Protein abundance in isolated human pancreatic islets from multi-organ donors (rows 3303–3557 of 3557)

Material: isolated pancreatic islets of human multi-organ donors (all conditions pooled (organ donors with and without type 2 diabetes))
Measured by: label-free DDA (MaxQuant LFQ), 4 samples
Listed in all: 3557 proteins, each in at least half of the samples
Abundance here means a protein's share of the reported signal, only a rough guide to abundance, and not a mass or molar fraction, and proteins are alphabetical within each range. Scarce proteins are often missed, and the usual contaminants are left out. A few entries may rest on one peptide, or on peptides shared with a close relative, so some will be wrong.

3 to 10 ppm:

ABCC8
ACE2
ACOT9
ACOX1
AKT1
AQP1
AUH
AUP1
AVL9
BABAM2
BIRC6
BORCS5
BTBD8
C11orf68
C15orf40
CAMSAP1
CCDC43
CEBPZ
CFAP36
CHCHD1
CHMP7
CNOT2
COBL
COG6
COLGALT1
COPS7B
CORO2B
CTDP1
DDX27
DMXL2
DNAJC10
DNAJC19
DST
EDARADD
EHBP1
ELAC2
EMC3
FAM8A1
FCHO2
FOCAD
FOXK1
FYTTD1
GADD45GIP1
GALNT1
GDAP1
GHDC
GIPC1
GNAI1
GOSR2
GPR107
GSKIP
HDAC5
HLCS
HMGCS2
HSPA12A
HSPA14
HTATIP2
IFT25
INTS3
JAGN1
KBTBD11
KIAA0319L
KLF16
L2HGDH
LAMA5
LCN2
LSS
MAIP1
MAP2K3
MAP2K4
MAP7D2
MRPL37
MTIF3
MTMR3
MYL3
NAGLU
NDUFB7
NIFK
NOP14
NSDHL
NUDCD2
PCDH1
PDK4
PDZD11
PES1
PEX14
PI4KA
PIK3AP1
PKIB
PPAT
PPP1CC
PPP1R9A
PTP4A2/PTP4A1
PTPN6
PTS
PUM2
PUS7
QTRT1
RAB12
RAB13
RAB33B
RABGEF1
RAP1B/RAP1BL
RBM12B
RFX5
RIMOC1
RNASEH2B
RRM2B
SERF2
SFSWAP
SGSM1
SIRT3
SLC25A22/SLC25A18
SP1
STAMBP
STK38L
SYTL4
TAF10
TBC1D5
TCAF2
TCEAL2
THOC7
TJAP1
TMCC3
TOR1B
TUT7
TXNDC9
UBAP2
UBL5
USP15
UTP14A
VPS50
WASHC2C
WBP4
WDFY1
WDR54
XPO4
XPO5
YIF1B
YTHDC1
ZNF22

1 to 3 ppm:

ACBD5/ACBD4
ACP6
ACTN3
AK4
AMDHD2
ANKRD2
ANO6
ARG2
ARHGEF18
ASCC3
BLOC1S1
BOLA3
C1orf174
C7
CA3
CACNA2D2
CASP4/CASP5
CCNT1
CCPG1
CDK11B/CDK11A
CDK9
CHN1
CHST14
CLIC6
CNDP1
CNNM3
COX19
CPT1A
CRYBG1
CTR9
CXADR
DCAF1
DCTD
DGKZ
ELP6
ERLIN1
ETV6
F12
FAM120C
FHIP2A
FNDC3B
FRG1
GCDH
GTPBP4
HDHD5
ITM2B
IWS1
KLHL41
LDAH
LPCAT3
LRRC40
LRRC57
LUC7L
MCAM
MMTAG2
MRC2
MRPS23
MYBPC1
MYL1
MYOM2
MYOZ1
NAA25
NAA30
NADK2
NCOA6
NFKB1
NUDT14
NUP205
PAF1
PARP4
PDX1
PHF2
PLPP3
PLTP
PLXNA4/PLXNA2
POLR2J
POMGNT1
POMP
PRKCD
PUS1
PWP1
Q6ZTK2, Putative uncharacterized protein LOC400499
RAB11FIP5
RAB29
RIGI
RMDN3
RPP30
SDHC
SHISAL2B
SLC43A2
SMOC1
SRCIN1
SRL
SSU72
STK11IP
STX17
TARS3
TCAF1
TIMM50
TMEM176B
TNNT3
TNPO3
TRIP12
TYMP
UBL7
UNC45A
USP24
VPS37A
WDR81
XRN1
ZFAND2B
ZFPL1
ZNF830

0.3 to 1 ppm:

LUC7L3